5-O-p-Coumaroylquinic acid

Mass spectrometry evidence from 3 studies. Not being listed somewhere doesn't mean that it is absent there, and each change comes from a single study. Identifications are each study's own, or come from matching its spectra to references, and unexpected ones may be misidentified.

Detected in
fruit (Eriobotrya japonica); 1 study
fruit (Prunus armeniaca); 1 study

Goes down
phloem of white ash (Fraxinus americana) trees infested by emerald ash borer, sampled in a natural forest; infested gallery phloem vs adjacent uninfested phloem: quantified only in White ash adjacent phloem (n=4)